Title: Human THP-1 lysate proteins captured by an RNA:DNA hybrid versus single-stranded interferon-stimulatory DNA

An RNA strand annealed to interferon-stimulatory DNA (ISD) was used as an RNA:DNA hybrid bait, with the single-stranded ISD DNA as control. Both were coupled to beads and incubated with lysate from human THP-1 monocytic cells. RNA:DNA hybrids arise during replication of retroviruses and some DNA viruses, and are also formed by the cell during transcription and DNA replication.

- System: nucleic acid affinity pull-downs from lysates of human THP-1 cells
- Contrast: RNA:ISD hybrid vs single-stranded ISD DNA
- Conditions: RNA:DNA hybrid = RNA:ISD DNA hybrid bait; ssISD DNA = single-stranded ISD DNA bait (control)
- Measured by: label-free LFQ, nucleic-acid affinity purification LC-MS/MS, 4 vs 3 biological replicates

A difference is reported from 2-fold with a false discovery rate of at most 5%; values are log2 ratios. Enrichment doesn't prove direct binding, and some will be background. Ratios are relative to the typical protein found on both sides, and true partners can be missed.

Of 347 proteins tested, 38 were enriched.

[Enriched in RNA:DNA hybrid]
Aprataxin (APTX): +9.3; Replication factor C subunit 1 (RFC1): +7.9; ATP-dependent RNA helicase DDX1 (DDX1): +6.2; Replication factor C subunit 4 (RFC4): +4.6; Replication factor C subunit 2 (RFC2): +4.3; RNA-splicing ligase RtcB homolog (RTCB): +4.1; Replication factor C subunit 5 (RFC5): +3.4; Ribonuclease H1 (RNASEH1): +3.3; Small ribosomal subunit protein uS19 (RPS15): +3.1; Homeobox protein SIX3 (SIX3/SIX6): +3.0; Transcription factor JunD (JUND): +2.8.
Splicing factor, proline- and glutamine-rich (SFPQ): +2.6; Nucleolar transcription factor 1 (UBTF): +2.3; Putative RNA-binding protein Luc7-like 2 (LUC7L2): +2.0; Sulfide:quinone oxidoreductase, mitochondrial (SQOR): +1.8; Poly [ADP-ribose] polymerase 2 (PARP2): +1.7; Splicing factor U2AF 65 kDa subunit (U2AF2): +1.7; Small ribosomal subunit protein eS12 (RPS12): +1.5; Meiosis-specific with OB domain-containing protein (MEIOB): +1.5; Large ribosomal subunit protein eL18 (RPL18): +1.4; DNA polymerase beta (POLB): +1.3; Lipoyl amidotransferase LIPT1, mitochondrial (LIPT1): +1.3.
Probable ATP-dependent RNA helicase DDX5 (DDX5): +1.1; Large ribosomal subunit protein uL15 (RPL27A): +1.0.

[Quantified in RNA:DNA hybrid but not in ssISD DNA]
Ubiquitin-associated and SH3 domain-containing protein B (UBASH3B): 4/4 replicates; 3'-5' RNA helicase YTHDC2 (YTHDC2): 4/4 replicates; TATA-binding protein-associated factor 2N (TAF15): 4/4 replicates; ATP-dependent RNA helicase DHX58 (DHX58): 4/4 replicates; Ribonuclease H2 subunit B (RNASEH2B): 4/4 replicates; Ribonuclease H2 subunit A (RNASEH2A): 4/4 replicates; Zinc finger protein 346 (ZNF346): 4/4 replicates; Heterogeneous nuclear ribonucleoprotein U-like protein 1 (HNRNPUL1): 4/4 replicates; Leucine-rich PPR motif-containing protein, mitochondrial (LRPPRC): 4/4 replicates; Coiled-coil domain-containing protein 125 (CCDC125): 4/4 replicates; RNA-binding protein 14 (RBM14): 4/4 replicates; RNA-binding motif protein, X chromosome (RBMX/RBMXL1): 4/4 replicates; Translation machinery-associated protein 7 (TMA7): 4/4 replicates; Caprin-1 (CAPRIN1): 4/4 replicates.

The hybrid-degrading nucleases RNase H1 and the RNase H2 subunits A and B are enriched, together with the replication factor C clamp loader (RFC1, RFC2, RFC4, RFC5), which recognises primer–template junctions, and aprataxin. Much of this enrichment pattern is also seen with double-stranded DNA and RNA baits, so not all of it is specific to hybrids.